**CCDC9 – Coiled-coil domain-containing protein 9, Homo sapiens (entries 1 to 275 of 551)**

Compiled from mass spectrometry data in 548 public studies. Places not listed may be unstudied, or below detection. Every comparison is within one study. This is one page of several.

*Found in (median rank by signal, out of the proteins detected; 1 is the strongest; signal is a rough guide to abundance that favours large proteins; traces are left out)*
- chorionic villus; no. 200 of 680 (1 study)
- mesenchymal stem cells; no. 1100 of 6900 (2 studies, 530 to 1700)
- KURAMOCHI cells; no. 1100 of 5100 (1 study)
- aortic smooth muscle cells; no. 1100 of 5300 (1 study)
- iPSC-derived retinal pigment epithelium; no. 1500 of 7600 (1 study)
- exocrine pancreas; no. 1400 of 5800 (2 studies, 1100 to 1600)
- stratum corneum; no. 1100 of 3500 (1 study)
- myotubes; no. 1300 of 4800 (1 study)
- spleen; no. 1100 of 3200 (1 study)
- KCNR cells; no. 1900 of 8700 (1 study)
- BT-549 cells; no. 1600 of 5900 (4 studies, 1400 to 1800)
- B cells; no. 1500 of 4900 (2 studies, 1400 to 1500)
- pancreas; no. 1600 of 5400 (4 studies, 880 to 2400)
- Mast97 cells; no. 2000 of 8700 (1 study)
- T-ALL cells; no. 990 of 2100 (1 study)
- anterior lens capsule; no. 1700 of 5500 (1 study)
- NCI-H1568 cells; no. 1900 of 7200 (1 study)
- ES-2 cells; no. 1600 of 4800 (1 study)
- soleus muscle; no. 1600 of 4700 (2 studies, 500 to 2700)
- luminal progenitor cells; no. 1800 of 5800 (1 study)
- choroid plexus organoids; no. 1900 of 6300 (1 study)
- KBM-7 cells; no. 2100 of 7500 (1 study)
- trophectoderm-like cells; no. 2200 of 8600 (1 study)
- OVCAR-8 cells; no. 2000 of 6300 (2 studies, 920 to 3000)
- IGROV1 cells; no. 1800 of 5200 (1 study)
- T47D cells; no. 1900 of 5900 (3 studies, 1700 to 4100)
- NIH:OVCAR-3 cells; no. 1800 of 4900 (1 study)
- tumor; no. 2000 of 6200 (1 study)
- SEM cells; no. 2300 of 8100 (1 study)
- fibroblasts (Homo sapiens with Murine respirovirus); no. 2200 of 7300 (1 study)
- PSN1 cells; no. 2400 of 8900 (1 study)
- lung tumor; no. 2100 of 6800 (2 studies, 1900 to 2400)
- NB4 cells; no. 1800 of 4900 (2 studies, 1400 to 2200)
- skin fibroblasts; no. 1900 of 5000 (4 studies, 1800 to 4600)
- lung adenocarcinoma cells; no. 2300 of 7100 (2 studies, 1900 to 2700)
- HT-1080 cells; no. 2600 of 8900 (1 study)
- Ishikawa cells; no. 2300 of 6800 (1 study)
- BeWo b30 cells; no. 1700 of 4000 (1 study)
- HEL cells; no. 2100 of 5500 (1 study)
- tonsil; no. 2000 of 5000 (1 study)
- giant cell tumor of bone cells; no. 2400 of 7000 (1 study)
- SK-OV-3 cells; no. 1900 of 4400 (2 studies, 1600 to 2100)
- MAST109 cells; no. 2600 of 8700 (1 study)
- breast; no. 2200 of 5900 (1 study)
- monocytes; no. 1800 of 3900 (1 study)
- proximal tubular epithelial cells; no. 2300 of 6400 (1 study)
- metastatic tumor; no. 1300 of 2100 (1 study)
- OVSAHO cells; no. 2000 of 5000 (1 study)
- NCI-H292 cells; no. 2200 of 6000 (1 study)
- pancreatic islets; no. 2000 of 4700 (3 studies, 1800 to 2500)
- MUTZ-3 cells; no. 1900 of 4200 (1 study)
- BT-474 cells; no. 2500 of 7300 (2 studies, 1400 to 3500)
- OCI cells; no. 1600 of 2900 (1 study)
- SET-2 cells; no. 2300 of 5900 (1 study)
- PEO1 cells; no. 2300 of 6300 (1 study)
- DAOY cells; no. 2500 of 7000 (1 study)
- granulosa cells; no. 2200 of 5700 (1 study)
- exocrine pancreas parenchyma; no. 2300 of 5900 (1 study)
- MM.1S cells; no. 2200 of 5400 (7 studies, 1200 to 2700)
- BT-20 cells; no. 2700 of 8100 (1 study)
- CD4+ T cells; no. 2600 of 7700 (2 studies, 2400 to 2800)
- RS4;11 cells; no. 2300 of 5800 (1 study)
- CaOV3 cells; no. 2100 of 5000 (1 study)
- HCCLM3 cells; no. 2300 of 5800 (1 study)
- SW620 cells; no. 2600 of 7200 (2 studies, 1400 to 3700)
- bone marrow plasma cells; no. 2000 of 4400 (2 studies, 1400 to 2600)
- H460 cells; no. 2500 of 6500 (1 study)
- pancreatic tumor; no. 2800 of 8200 (2 studies, 2700 to 2800)
- SNU-387 cells; no. 2400 of 6300 (2 studies, 2200 to 2700)
- fibroblasts; no. 2500 of 6800 (5 studies, 1900 to 4400)
- T24 cells; no. 2400 of 6100 (2 studies, 820 to 4000)
- lung; no. 2900 of 8800 (3 studies, 1600 to 3700)
- pancreatic neuroendocrine neoplasm; no. 2600 of 7000 (1 study)
- Huh7 cells (Homo sapiens with Severe acute respiratory syndrome coronavirus 2); no. 2000 of 4200 (1 study)
- kidney; no. 2100 of 4500 (1 study)
- colorectal adenoma; no. 2200 of 5200 (2 studies, 2200 to 2300)
- MDA-MB-468 cells; no. 2900 of 8800 (2 studies, 2600 to 3200)
- bone marrow mesenchymal stem cells; no. 2600 of 7100 (1 study)
- JHOC-5 cells; no. 2600 of 6900 (2 studies, 1800 to 3400)
- HT-29 cells; no. 2700 of 7500 (5 studies, 1700 to 5000)
- osteosarcoma cells; no. 2700 of 7100 (1 study)
- T cells; no. 2300 of 5100 (3 studies, 2000 to 3100)
- A2780 cells; no. 2700 of 7300 (3 studies, 1800 to 3300)
- SK-MEL-28 cells; no. 3300 of 11000 (1 study)
- skin-derived mast cells; no. 2000 of 4100 (1 study)
- NCI-H2030 cells; no. 2500 of 6200 (1 study)
- EBC-1 cells; no. 2700 of 7100 (1 study)
- brain organoids (Homo sapiens with Oropouche virus); no. 2300 of 5200 (1 study)
- LP-1 cells; no. 2900 of 8100 (1 study)
- colon goblet cells; no. 2600 of 6800 (1 study)
- A549 cells (Homo sapiens with Influenza A virus); no. 3000 of 8600 (3 studies, 1800 to 3300)
- osteoblasts; no. 2700 of 7100 (1 study)
- NBL-S cells; no. 2000 of 3900 (1 study)
- NCI-H23 cells; no. 2500 of 6100 (2 studies, 2100 to 2900)
- A-498 cells; no. 2800 of 7400 (1 study)
- TIG-3 cells; no. 2700 of 6700 (1 study)
- UT-7 cells; no. 2500 of 5900 (1 study)
- HEL92.1.7 cells; no. 2500 of 5800 (1 study)
- Hs 578T cells; no. 2500 of 5600 (2 studies, 2000 to 2900)
- Huh7 cells; no. 2900 of 7800 (6 studies, 2200 to 5000)
- mammary xenograft tumor (Homo sapiens with Mus musculus); no. 3000 of 8100 (1 study)
- NALM-6 cells; no. 3000 of 8100 (1 study)
- VL-17A cells; no. 2600 of 6100 (1 study)
- CHME3 cells; no. 2000 of 3800 (1 study)
- breast tumor; no. 2300 of 4900 (3 studies, 2000 to 2600)
- Huh7 cells (Homo sapiens with SARS coronavirus); no. 2700 of 6500 (1 study)
- K562 cells; no. 2700 of 6500 (18 studies, middle half 2000 to 3000)
- imBMEP-A cells; no. 2000 of 3500 (1 study)
- low-grade serous ovarian cancer cells; no. 2000 of 3400 (1 study)
- VCaP cells; no. 2800 of 7100 (1 study)
- metastatic pancreatic ductal adenocarcinoma tumor; no. 2800 of 7000 (1 study)
- retinal pigment epithelium; no. 2900 of 7100 (1 study)
- foreskin fibroblasts; no. 2400 of 4900 (2 studies, 1300 to 3400)
- cultured breast cell line; no. 2800 of 6900 (1 study)
- A549-ACE2 cells (Homo sapiens with Severe acute respiratory syndrome coronavirus 2); no. 2600 of 6000 (2 studies, 1700 to 3600)
- articular chondrocytes; no. 2900 of 7200 (1 study)
- dental pulp stem cells; no. 2300 of 4400 (1 study)
- OV81.2 cells; no. 2900 of 7200 (1 study)
- ovarian clear cell carcinoma cells; no. 2700 of 6100 (1 study)
- lentoid bodies; no. 3200 of 8700 (1 study)
- Caco-2 cells; no. 2900 of 6800 (3 studies, 1800 to 4100)
- ARPE-19 cells; no. 3200 of 8300 (1 study)
- cerebral organoids; no. 3000 of 7500 (3 studies, 1200 to 4700)
- SH-SY5Y cells; no. 3000 of 7500 (11 studies, middle half 2600 to 3900)
- lymphoma cell lines; no. 3300 of 9100 (1 study)
- OV231 cells; no. 2900 of 7200 (1 study)
- bronchial epithelial cells (Homo sapiens with Severe acute respiratory syndrome coronavirus 2); no. 2500 of 5400 (1 study)
- U251 cells; no. 2800 of 6600 (2 studies, 2300 to 3400)
- medulloblastoma tumor; no. 3200 of 8300 (1 study)
- MEG-01 cells; no. 3000 of 7300 (2 studies, 2800 to 3200)
- U-87 MG cells; no. 3000 of 7400 (1 study)
- AMO-1 cells; no. 2500 of 5300 (1 study)
- peripheral blood mononuclear cells; no. 2800 of 6300 (3 studies, 2600 to 3000)
- valve interstitial cells; no. 3100 of 7600 (1 study)
- esophagus; no. 2700 of 5900 (2 studies, 2300 to 3100)
- OPM-2 cells; no. 3200 of 8100 (1 study)
- kidney organoids; no. 2300 of 4200 (1 study)
- iPSC-derived neurons; no. 3200 of 8100 (3 studies, 3000 to 5300)
- urothelial cells (Homo sapiens with BK polyomavirus); no. 3100 of 7500 (1 study)
- pleura; no. 2600 of 5500 (1 study)
- bronchial epithelial cells (Homo sapiens with Severe acute respiratory syndrome-related coronavirus); no. 2600 of 5400 (1 study)
- urothelial cells; no. 3100 of 7500 (1 study)
- OCI-AML3 cells; no. 2400 of 4500 (2 studies, 1700 to 3100)
- JeKo-1 cells; no. 2700 of 5500 (1 study)
- iPSC-derived astrocytes (Homo sapiens with JC polyomavirus); no. 3100 of 7600 (1 study)
- HD-MB03 cells; no. 2400 of 4300 (2 studies, 2200 to 2500)
- MDA-MB-231 cells; no. 2800 of 6200 (17 studies, middle half 1900 to 3400)
- AGS cells; no. 2600 of 5300 (3 studies, 2600 to 2900)
- MV4-11 cells; no. 2900 of 6300 (6 studies, 1200 to 3300)
- AC16 cells (Homo sapiens with Severe acute respiratory syndrome coronavirus 2); no. 2400 of 4400 (1 study)
- Ewing sarcoma cells; no. 3100 of 7300 (1 study)
- midbrain organoids; no. 2800 of 6300 (1 study)
- Huh7 cells (Homo sapiens with MERS coronavirus); no. 3000 of 6900 (1 study)
- gingival fibroblasts (Homo sapiens with Human alphaherpesvirus 1); no. 2600 of 5200 (1 study)
- EOL-1 cells; no. 2800 of 5900 (1 study)
- LPS141 cells; no. 2900 of 6600 (1 study)
- cancer cell lines; no. 3000 of 6900 (2 studies, 1900 to 4200)
- A549 cells; no. 3100 of 7300 (18 studies, middle half 2600 to 3700)
- A549-ACE2 cells; no. 2800 of 6000 (2 studies, 2000 to 3600)
- MOLM-13 cells; no. 3200 of 7600 (2 studies, 3000 to 3400)
- colorectal cancer organoid cells; no. 2000 of 3000 (1 study)
- synovial fibroblasts; no. 2300 of 4100 (2 studies, 1100 to 3600)
- A549-hACE2 cells (Homo sapiens with Severe acute respiratory syndrome coronavirus 2); no. 3000 of 6700 (1 study)
- THP-1 cells; no. 2900 of 6100 (7 studies, 1700 to 4100)
- iPSC-derived cardioids; no. 2500 of 4600 (1 study)
- Caco-2 cells (Homo sapiens with Severe acute respiratory syndrome coronavirus 2); no. 2600 of 5200 (3 studies, 2500 to 4100)
- CD34+ hematopoietic stem/progenitor cells; no. 3100 of 7000 (1 study)
- KG-1a cells; no. 2900 of 6000 (1 study)
- MRC-5 cells (Homo sapiens with Simian adenovirus Y25 with Severe acute respiratory syndrome coronavirus 2); no. 2900 of 5900 (1 study)
- LS1034 cells; no. 3300 of 7900 (1 study)
- 1321N1 cells; no. 3900 of 11000 (1 study)
- liver endothelial cells; no. 3400 of 8400 (1 study)
- embryoid bodies; no. 3200 of 7200 (1 study)
- A549 cells (Homo sapiens with Severe acute respiratory syndrome coronavirus 2); no. 2900 of 6000 (2 studies, 2700 to 3100)
- blood outgrowth endothelial cells; no. 3400 of 8300 (1 study)
- memory T cells; no. 2800 of 5500 (1 study)
- dermal fibroblasts; no. 2800 of 5400 (4 studies, 1600 to 3200)
- U937 cells; no. 2900 of 5800 (5 studies, 1800 to 4700)
- SD-1 cells; no. 2900 of 5700 (1 study)
- bronchial epithelial cells; no. 2800 of 5500 (1 study)
- kidney endothelial cells; no. 3500 of 8500 (1 study)
- renal proximal tubular epithelial cells (Homo sapiens with BK polyomavirus); no. 3300 of 7500 (1 study)
- iPSC-derived astrocytes; no. 3200 of 6900 (3 studies, 3100 to 3200)
- naive pluripotent stem cells; no. 2500 of 4300 (1 study)
- CD8+ CAR-T cells; no. 3100 of 6400 (1 study)
- renal proximal tubular epithelial cells; no. 3300 of 7500 (1 study)
- HepG2 cells; no. 3400 of 7800 (12 studies, middle half 3100 to 3700)
- BLM cells; no. 3400 of 7700 (1 study)
- U1 cells (Homo sapiens with Human immunodeficiency virus 1); no. 3100 of 6400 (1 study)
- kidney tubular epithelial cells; no. 3700 of 9200 (1 study)
- neural stem cells; no. 3600 of 8400 (2 studies, 3300 to 3800)
- K029A cells; no. 3200 of 6600 (1 study)
- HUVEC; no. 3600 of 8500 (3 studies, 3500 to 4000)
- A375 cells; no. 3500 of 8000 (4 studies, 1200 to 3700)
- U2OS cells; no. 3200 of 6600 (7 studies, 2400 to 4500)
- hematopoietic stem cells; no. 2300 of 3500 (1 study)
- brain endothelial cells; no. 3600 of 8500 (1 study)
- ovarian tumor; no. 3600 of 8100 (2 studies, 2600 to 4600)
- MCF-7 cells; no. 3400 of 7200 (13 studies, middle half 3000 to 3800)
- H1299 cells; no. 3400 of 7500 (2 studies, 2800 to 4100)
- iPSC-derived macrophages; no. 3800 of 9100 (1 study)
- DU145 cells; no. 3100 of 6200 (2 studies, 2600 to 3700)
- HFF-1 cells; no. 3400 of 7200 (2 studies, 3300 to 3500)
- colon; no. 2700 of 4400 (3 studies, 2100 to 3300)
- HAP1 cells; no. 3400 of 7100 (9 studies, middle half 3100 to 4500)
- OCI-Ly1 cells; no. 3600 of 7900 (1 study)
- iPSC-derived myoblasts; no. 3000 of 5700 (1 study)
- skin; no. 2800 of 5000 (4 studies, 1800 to 3600)
- SK-MEL-147 cells; no. 3600 of 8000 (1 study)
- lung endothelial cells; no. 3700 of 8500 (1 study)
- HCT116 cells; no. 3400 of 7000 (14 studies, middle half 3100 to 3600)
- synovial membrane; no. 3400 of 7000 (1 study)
- cholangiocytes; no. 3500 of 7500 (1 study)
- leukemic stem/progenitor cells; no. 3600 of 7800 (1 study)
- transplanted colon organoids; no. 2800 of 4700 (1 study)
- DLD-1 cells; no. 3900 of 8900 (3 studies, 3200 to 4100)
- THP-1 macrophages; no. 3000 of 5500 (5 studies, 1700 to 3700)
- Hep3B2.1-7 cells; no. 3300 of 6600 (1 study)
- MRC-5 cells; no. 3200 of 5900 (1 study)
- A549-hACE2 cells; no. 3400 of 6700 (1 study)
- LS180 cells; no. 4300 of 11000 (1 study)
- MOLT-4 cells; no. 2900 of 5000 (1 study)
- mobilized peripheral blood CD34+ cells; no. 3700 of 8300 (1 study)
- cardiac endothelial cells; no. 3800 of 8400 (1 study)
- KG-1 cells; no. 3200 of 6000 (1 study)
- fibroblasts (Homo sapiens with human cytomegalovirus); no. 3300 of 6600 (1 study)
- HFFF-TERT fibroblasts (Homo sapiens with Human betaherpesvirus 5); no. 3400 of 7000 (2 studies, 2900 to 4000)
- NCI-H929 cells; no. 3800 of 8500 (1 study)
- colon organoids; no. 3600 of 7500 (1 study)
- liver spheroids; no. 3200 of 5900 (1 study)
- endothelial colony forming cells; no. 3800 of 8300 (1 study)
- HL-60 cells; no. 3100 of 5700 (3 studies, 3100 to 3700)
- liver sinusoidal endothelial cells; no. 3400 of 6800 (1 study)
- bone marrow mesenchymal stromal cells; no. 3200 of 5800 (1 study)
- SW480 cells; no. 3500 of 6900 (7 studies, 2800 to 4000)
- glioblastoma cells; no. 3600 of 7200 (3 studies, 3500 to 4100)
- MCF7 and T47D cells; no. 3600 of 7400 (1 study)
- SUM159PT cells; no. 3600 of 7200 (1 study)
- PLB-985 cells; no. 3200 of 5900 (1 study)
- KMS-34 cells; no. 2900 of 4700 (1 study)
- trophoblast stem cells; no. 3000 of 5200 (2 studies, 2900 to 3200)
- coronary artery endothelial cells; no. 2900 of 4800 (1 study)
- OCI-AML5 cells; no. 3300 of 5900 (1 study)
- PL-21 cells; no. 3200 of 5700 (1 study)
- cervical squamous cell carcinoma cells; no. 3400 of 6300 (1 study)
- induced pluripotent stem cells; no. 3800 of 7800 (11 studies, middle half 2900 to 4700)
- LNCaP AI cells; no. 3500 of 6700 (1 study)
- Calu-3 cells; no. 3700 of 7400 (2 studies, 2600 to 4800)
- medulloblastoma; no. 3800 of 7700 (2 studies, 3100 to 4400)
- iPSC-derived microglia; no. 3500 of 6500 (1 study)
- blood neutrophils; no. 2900 of 4500 (3 studies, 2600 to 3500)
- pancreatic stroma; no. 3100 of 5300 (1 study)
- pancreatic cancer cells; no. 3600 of 7000 (2 studies, 3500 to 3700)
- mesangial cells; no. 3600 of 6800 (1 study)
- RPTEC/TERT1 cells; no. 2800 of 4000 (1 study)
- KM12 cells; no. 3600 of 6700 (1 study)
- aortic endothelial cells; no. 4000 of 8600 (1 study)
- ME-1 cells; no. 3300 of 5800 (1 study)
- HMC3 cells; no. 3900 of 8100 (2 studies, 3000 to 4900)
- cancer-associated fibroblasts; no. 3600 of 6700 (2 studies, 3400 to 3800)
- EA.hy926 cells; no. 3900 of 7900 (2 studies, 3400 to 4400)
- intermediate monocytes; no. 2800 of 4100 (1 study)
- mammary epithelial and breast cancer cell lines; no. 2900 of 4300 (1 study)
- naive T cells; no. 3200 of 5400 (1 study)
- Flp-In T-REx 293 cells; no. 4000 of 8300 (1 study)
- HFFF2 cells (Homo sapiens with Human betaherpesvirus 5); no. 3700 of 6800 (1 study)
- keratinocytes; no. 2900 of 4300 (1 study)
- embryonic stem cells; no. 4000 of 8100 (4 studies, 2300 to 4400)
- hESC-derived organoids; no. 3800 of 7200 (1 study)
- DKFZ-BT66 cells; no. 3400 of 5700 (1 study)
- SW1990 cells; no. 3800 of 7000 (1 study)
- HEK293 cells; no. 3800 of 7200 (22 studies, middle half 3200 to 4300)
- patient-derived tumoroids; no. 3700 of 6600 (1 study)
- MD55A3 cells; no. 3900 of 7700 (1 study)
- SK-N-SH cells (Homo sapiens with Severe acute respiratory syndrome coronavirus 2); no. 3100 of 4600 (1 study)